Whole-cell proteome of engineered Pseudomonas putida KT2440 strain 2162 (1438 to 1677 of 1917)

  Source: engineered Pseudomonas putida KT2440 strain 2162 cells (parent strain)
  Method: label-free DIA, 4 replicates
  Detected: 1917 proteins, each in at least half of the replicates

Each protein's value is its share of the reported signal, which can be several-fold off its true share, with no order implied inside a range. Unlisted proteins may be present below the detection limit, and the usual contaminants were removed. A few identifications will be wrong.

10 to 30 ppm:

| Gene | Accession | Protein |
| --- | --- | --- |
| algW | Q88NB1 | HtrA-like protease AlgW |
| alr | Q88GJ9 | Broad specificity amino-acid racemase |
| aroE | Q88K85 | Shikimate dehydrogenase (NADP(+)) |
| aroE-1 | Q88RQ5 | Shikimate dehydrogenase (NADP(+)) |
| aroQ1 | Q88QD4 | 3-dehydroquinate dehydratase 1 |
| atpB | Q88BW8 | ATP synthase subunit a |
| bioH | Q88QX0 | Biotin biosynthesis protein BioH |
| bkdR | Q88EQ3 | Transcriptional regulator BkdR |
| cadA-2 | Q88CP1 | Cadmium translocating P-type ATPase |
| ccmF | Q88EY0 | Cytochrome c-type biogenesis protein CcmF |
| cheB1 | Q88EW5 | Protein-glutamate methylesterase/protein-glutamine glutaminase of group 1 operon |
| cysM | Q88MC0 | Cysteine synthase |
| dnaE | Q88MG5 | DNA-directed DNA polymerase |
| dsbD-1 | Q88QD3 | Thiol:disulfide interchange protein DsbD |
| dsbG | Q88F62 | Thiol:disulfide interchange protein DsbG |
| dsrE | Q88FT9 | DsrE protein |
| envZ | Q88R86 | Histidine kinase |
| erpA | Q88QQ5 | Iron-sulfur cluster insertion protein ErpA |
| fdhA | Q88R06 | Formaldehyde dehydrogenase, glutathione-independent |
| fdxA | P0A122 | Ferredoxin 1 |
| fleN | Q88EW0 | Site-determining protein |
| folA | Q88CP8 | Dihydrofolate reductase |
| fpvA | Q88F81 | Outer membrane ferripyoverdine receptor |
| ftsK | Q88FS8 | DNA translocase FtsK |
| gad | Q88F18 | Guanine aminohydrolase |
| glk | Q88P42 | Glucokinase |
| gmhB | Q88RS0 | D-glycero-beta-D-manno-heptose-1,7-bisphosphate 7-phosphatase |
| gshA | Q88R90 | Glutamate--cysteine ligase |
| hflD | Q88FR8 | High frequency lysogenization protein HflD homolog |
| hisE | Q88D14 | Phosphoribosyl-ATP pyrophosphatase |
| hsdS | Q88DS7 | Type I restriction-modification system, S subunit |
| hutG | Q88D00 | Formiminoglutamase |
| ispD | Q88MF7 | 2-C-methyl-D-erythritol 4-phosphate cytidylyltransferase |
| ispF | Q88MF3 | 2-C-methyl-D-erythritol 2,4-cyclodiphosphate synthase |
| kup | Q88NK7 | Probable potassium transport system protein Kup |
| lexA1 | P0A153 | LexA repressor 1 |
| lipB | Q88DM4 | Octanoyltransferase |
| lolB | Q88PX4 | Outer-membrane lipoprotein LolB |
| lolE | Q88KY3 | Lipoprotein releasing system, permease protein |
| maf-2 | Q88LM1 | 7-methyl-GTP pyrophosphatase |
| mexT | Q88J23 | Transcriptional regulator MexT |
| mltF | Q88P17 | Membrane-bound lytic murein transglycosylase F |
| moaC | Q88NC0 | Cyclic pyranopterin monophosphate synthase |
| moeA | Q88L14 | Molybdopterin biosynthesis MoeA protein |
| msrB | Q88LQ6 | Peptide methionine sulfoxide reductase MsrB |
| murB | Q88LM5 | UDP-N-acetylenolpyruvoylglucosamine reductase |
| mutM | Q88CQ5 | Formamidopyrimidine-DNA glycosylase |
| nadD | Q88DL5 | Probable nicotinate-nucleotide adenylyltransferase |
| nnrD | Q88DC8 | ADP-dependent (S)-NAD(P)H-hydrate dehydratase |
| nrdR | Q88QI0 | Transcriptional repressor NrdR |
| ntrC | Q88CY1 | Two-component response regulator NtrC |
| opgH | Q88D04 | Glucans biosynthesis glucosyltransferase H |
| oprQ | Q88R66 | Outer membrane protein OprE3 |
| pdxB | Q88L20 | Erythronate-4-phosphate dehydrogenase |
| pgi1 | Q88LW9 | Glucose-6-phosphate isomerase 1 |
| phaN | Q88HR7 | Phenylacetic acid degradation transcriptional repressor |
| phnA | Q88Q12 | PhnA protein |
| phoB | Q88C63 | DNA-binding response regulator PhoB |
| pilJ | Q88D39 | Type IV pili methyl-accepting chemotaxis transducer PilJ |
| potI | Q88CK3 | Putrescine ABC transporter, permease protein |
| PP_0020 | Q88RV9 | Uncharacterized protein |
| PP_0052 | Q88RS7 | Metallo-beta-lactamase family protein |
| PP_0064 | Q88RR5 | TPR domain protein |
| PP_0108 | Q88RM1 | Transmembrane protein |
| PP_0120 | Q88RK9 | Zinc ABC transporter, periplasmic zinc-binding protein ZnuA, putative |
| PP_0128 | Q88RK1 | Endonuclease/exonuclease/phosphatase domain-containing protein |
| PP_0132 | Q88RJ7 | Histidine kinase |
| PP_0141 | Q88RI8 | ABC transporter, ATP-binding protein, putative |
| PP_0142 | Q88RI7 | ABC transporter, permease protein, putative |
| PP_0144 | Q88RI5 | Metalloprotease, insulinase family |
| PP_0182 | Q88RE8 | Uncharacterized protein |
| PP_0263 | Q88R71 | Sigma-54 dependent response regulator |
| PP_0281 | Q88R53 | Amino acid ABC transporter, permease protein |
| PP_0408 | Q88QT0 | Hydrolase or acyltransferase |
| PP_0409 | Q88QS9 | Histidine kinase |
| PP_0425 | Q88QR3 | OsmC family protein |
| PP_0426 | Q88QR2 | Membrane protein, putative |
| PP_0544 | Q88QF0 | Ethanolamine transporter |
| PP_0693 | Q88Q05 | Chromosome partitioning protein ParA |
| PP_0707 | Q88PZ1 | Membrane protein, putative |
| PP_0738 | Q88PW0 | Conserved domain protein |
| PP_0771 | Q88PS7 | Transcriptional regulator, PemK family |
| PP_0772 | Q88PS6 | Metallo-beta-lactamase family protein |
| PP_0914 | Q88PD6 | GGDEF domain protein |
| PP_0919 | Q88PD1 | ATPase |
| PP_1026 | Q88P27 | Peptidase, M23/M37 family |
| PP_1077 | Q88NX6 | Cys-tRNA(Pro)/Cys-tRNA(Cys) deacylase |
| PP_1078 | Q88NX5 | ABC transporter, ATP-binding protein, putative |
| PP_1113 | Q88NU1 | Pyridoxal-phosphate dependent enzyme family protein |
| PP_1146 | Q88NQ9 | Lipoprotein |
| PP_1153 | Q88NQ2 | Lipoprotein, putative |
| PP_1161 | Q88NP6 | Lipoprotein, putative |
| PP_1191 | Q88NL6 | S4 domain protein |
| PP_1262 | Q88NF0 | Transcriptional regulator, LysR family |
| PP_1269 | Q88NE3 | Universal stress protein family |
| PP_1373 | Q88N43 | Low-affinity inorganic phosphate transporter |
| PP_1382 | Q88N34 | Membrane protein, putative |
| PP_1398 | Q88N18 | Flavin reductase like domain-containing protein |
| PP_1453 | Q88MW5 | MutT/nudix family protein |
| PP_1503 | Q88MR6 | DUF4398 domain-containing protein |
| PP_1507 | Q88MR3 | tRNA threonylcarbamoyladenosine biosynthesis protein TsaB |
| PP_1519 | Q88MQ1 | Lipoprotein, putative |
| PP_1585 | Q88MI6 | Antidote protein, putative |
| PP_1631 | Q88ME2 | AMP nucleosidase |
| PP_1633 | Q88ME0 | Quorum-sensing-regulated virulence factor |
| PP_1647 | Q88MC6 | DUF306 domain-containing protein |
| PP_1695 | Q88M79 | Sodium-solute symporter/sensory box histidine kinase/response regulator, putative |
| PP_1742 | Q88M33 | DUF485 domain-containing protein |
| PP_1749 | Q88M26 | Acetyltransferase, GNAT family |
| PP_1780 | Q88LZ6 | Mannosyltransferase, putative |
| PP_1869 | Q88LR0 | 4,5-DOPA-dioxygenase |
| PP_1918 | Q88LL2 | Endolytic murein transglycosylase |
| PP_1941 | Q88LJ1 | HTH tetR-type domain-containing protein |
| PP_1967 | Q88LG6 | Deoxyribonuclease, TatD family |
| PP_1968 | Q88LG5 | Transcriptional regulator, TetR family |
| PP_1980 | Q88LF3 | Acyl-CoA thioesterase |
| PP_2006 | Q88LC9 | Protein OrfX2/OrfX3/P47 domain-containing protein |
| PP_2013 | Q88LC2 | Calcineurin-like phosphoesterase domain-containing protein |
| PP_2032 | Q88LA3 | ATPase, putative |
| PP_2102 | Q88L33 | Deoxyguanosinetriphosphate triphosphohydrolase, putative |
| PP_2103 | Q88L32 | Uncharacterized protein |
| PP_2104 | Q88L31 | Transmembrane protein |
| PP_2198 | Q88KU1 | Aldose sugar dehydrogenase |
| PP_2206 | Q88KT3 | Peptidase, U32 family |
| PP_2216 | Q88KS3 | Acyl-CoA dehydrogenase family protein |
| PP_2223 | Q88KR7 | Uncharacterized protein |
| PP_2296 | Q88KJ4 | MarR family transcriptional regulator |
| PP_2317 | Q88KH3 | ABC transporter, ATP-binding protein, putative |
| PP_2318 | Q88KH2 | Lipase, GDSL family |
| PP_2326 | Q88KG4 | Universal stress protein family |
| PP_2330 | Q88KG0 | ATP-grasp domain-containing protein |
| PP_2332 | Q88KF8 | Retropepsin-like aspartic endopeptidase domain-containing protein |
| PP_2345 | Q88KE5 | PepSY domain-containing protein |
| PP_2354 | Q88KD6 | Sensory box histidine kinase/response regulator |
| PP_2422 | Q88K69 | Alkyl hydroperoxide reductase AhpD |
| PP_2475 | Q88K18 | Transcriptional regulator, TetR family |
| PP_2487 | Q88K06 | Aldehyde dehydrogenase family protein |
| PP_2501 | Q88JZ2 | Phage integrase, putative |
| PP_2533 | Q88JW4 | D-isomer specific 2-hydroxyacid dehydrogenase family protein |
| PP_2604 | Q88JP5 | Major facilitator family transporter |
| PP_2656 | Q88JJ3 | Phosphate-binding protein PstS |
| PP_2745 | Q88JA4 | Universal stress protein family |
| PP_2795 | Q88J54 | AMP-binding domain protein |
| PP_2806 | Q88J43 | Transcriptional regulator, TetR family |
| PP_2865 | Q88IY4 | Transcriptional regulator, LysR family |
| PP_2874 | Q88IX5 | Uncharacterized protein |
| PP_2892 | Q88IV7 | Translocation and assembly module subunit TamA |
| PP_2945 | Q88IQ4 | Sensor histidine kinase/response regulator |
| PP_3081 | Q88IB8 | YbhB/YbcL family Raf kinase inhibitor-like protein |
| PP_3087 | Q88IB2 | Excinuclease ABC, A subunit, putative |
| PP_3098 | Q88IA1 | IraD/Gp25-like domain-containing protein |
| PP_3104 | Q88I95 | Uncharacterized protein |
| PP_3115 | Q88FU7 | ISPpu13, transposase Orf3 |
| PP_3130 | Q88I71 | Uncharacterized protein |
| PP_3192 | Q88I10 | YheO domain-containing protein |
| PP_3227 | Q88HX6 | Transcriptional regulator, LysR family |
| PP_3236 | Q88HW7 | Lipoprotein OprI, putative |
| PP_3249 | Q88HV4 | Oxidoreductase, putative |
| PP_3312 | Q88HP1 | Heat shock protein, putative |
| PP_3370 | Q88HI7 | Oxidoreductase, aldo/keto reductase family |
| PP_3404 | Q88HF5 | AB hydrolase-1 domain-containing protein |
| PP_3534 | Q88H31 | Transcriptional regulator, LysR family |
| PP_3546 | Q88H19 | Sensory box histidine kinase/response regulator |
| PP_3585 | Q88GY1 | RND transporter, membrane fusion protein |
| PP_3669 | Q88GP9 | Transcriptional regulator, LysR family |
| PP_3738 | Q88GI4 | Transcriptional regulator VanR, putative |
| PP_3757 | Q88GG7 | Response regulator |
| PP_3762 | Q88GG2 | Response regulator |
| PP_3767 | Q88GF7 | Uncharacterized protein |
| PP_3804 | Q88GC0 | Metal ABC transporter substrate-binding protein |
| PP_3834 | Q88G91 | non-specific serine/threonine protein kinase |
| PP_3995 | Q88FT7 | Sulfurtransferase complex subunit TusB |
| PP_4032 | Q88FQ5 | Outer membrane lipoprotein Blc, putative |
| PP_4041 | Q88FP8 | Glycoside hydrolase |
| PP_4163 | Q88FD5 | DUF4892 domain-containing protein |
| PP_4164 | Q88FD4 | Hydrolase, alpha/beta fold family |
| PP_4173 | Q88FC5 | Histidine kinase |
| PP_4197 | Q88FA1 | Transcriptional regulator, GntR family |
| PP_4277 | Q88F22 | Transcriptional regulator, GntR family |
| PP_4308 | Q88EZ2 | Transcriptional regulator, AsnC family |
| PP_4362 | Q88EU1 | HPt domain-containing protein |
| PP_4542 | Q88EC4 | ABC transporter, ATP-binding protein/permease protein, putative |
| PP_4576 | Q88E90 | Allophanate hydrolase subunit |
| PP_4588 | Q88E78 | Nitroreductase family protein |
| PP_4594 | Q88E72 | Cystathionine gamma-synthase, putative |
| PP_4617 | Q88E51 | Leucine dehydrogenase |
| PP_4695 | Q88DX3 | Histidine kinase |
| PP_4748 | Q88DS5 | Amino acid ABC transporter, periplasmic amino acid-binding protein |
| PP_4753 | Q88DS0 | N-methylproline demethylase, putative |
| PP_4785 | Q88DN9 | Sel1 repeat family protein |
| PP_4824 | Q88DK1 | Sensor histidine kinase/response regulator |
| PP_4859 | Q88DG6 | Transcriptional regulator, TetR family |
| PP_4871 | Q88DF4 | Cytokinin riboside 5'-monophosphate phosphoribohydrolase |
| PP_4932 | Q88D95 | D-arabinose 1-dehydrogenase |
| PP_4941 | Q88D86 | Uncharacterized protein |
| PP_4942 | Q88D85 | GNAT family N-acetyltransferase |
| PP_4969 | Q88D58 | DUF1090 domain-containing protein |
| PP_4985 | Q88D43 | Ribosomal RNA small subunit methyltransferase E |
| PP_4988 | Q88D40 | Type IV pili sensor histidine kinase/response regulator, PilL/ChpA fusion protein |
| PP_5002 | Q88D26 | Gamma-butyrobetaine hydroxylase-like N-terminal domain-containing protein |
| PP_5012 | Q88D16 | Ubiquinone biosynthesis accessory factor UbiJ |
| PP_5023 | Q88D06 | Amino acid ABC transporter, permease protein |
| PP_5036 | Q88CZ3 | Chlorohydrolase family protein |
| PP_5057 | Q88CX3 | Peptidase, M23/M37 family |
| PP_5067 | Q88CW3 | Potassium efflux system protein KefA, putative |
| PP_5101 | Q88CS9 | Oxygen-independent coproporphyrinogen III oxidase, putative |
| PP_5114 | Q88CR6 | Ribosomal RNA small subunit methyltransferase D |
| PP_5133 | Q88CP7 | DUF2868 domain-containing protein |
| PP_5157 | Q88CM3 | Conserved domain protein |
| PP_5165 | Q88CL5 | Lipoprotein, putative |
| PP_5202 | Q88CH9 | Cell division protein ZapA |
| PP_5205 | Q88CH6 | EVE domain-containing protein |
| PP_5229 | Q88CF2 | DUF484 family protein |
| PP_5259 | Q88CC2 | Transcriptional regulator, LysR family |
| PP_5400 | Q88BY7 | IrrE N-terminal-like domain-containing protein |
| prfA | Q88PW5 | Peptide chain release factor 1 |
| pxpA2 | Q88E89 | 5-oxoprolinase subunit A 2 |
| radA | Q88E24 | DNA repair protein radA |
| rbsD | Q88K33 | D-ribose pyranase |
| rbsK | Q88K34 | Ribokinase |
| rbsR | Q88K35 | Ribose operon repressor |
| recG | Q88C73 | ATP-dependent DNA helicase RecG |
| recR | Q88F32 | Recombination protein RecR |
| rhlB | Q88NB7 | ATP-dependent RNA helicase RhlB |
| rlmH | Q88DL7 | Ribosomal RNA large subunit methyltransferase H |
| rlmJ | Q88D82 | Ribosomal RNA large subunit methyltransferase J |
| rsmJ | Q88MQ7 | Ribosomal RNA small subunit methyltransferase J |
| ruvB | Q88NJ0 | Holliday junction branch migration complex subunit RuvB |
| sbcB | Q88N51 | Exodeoxyribonuclease I |
| sbcC | Q88LB1 | Exonuclease SbcC |
| sspB | Q88N91 | Stringent starvation protein B |
| tctD | Q88MZ8 | Transcriptional regulatory protein TctD |
| thiO | Q88Q83 | Glycine oxidase |
| tolA | Q88NI6 | Biopolymer transport protein TolA |
| tolR | Q88NI7 | Biopolymer transport protein TolR |
| trmL | Q88CX8 | tRNA (cytidine(34)-2'-O)-methyltransferase |
| ttcA | Q88MD2 | tRNA-cytidine(32) 2-sulfurtransferase |
| ttg2F | Q88P89 | Toluene-tolerance protein |
| waaP | Q88QZ0 | Lipopolysaccharide core heptose(I) kinase |
| wbpV | Q88LX4 | UDP-sugar epimerase |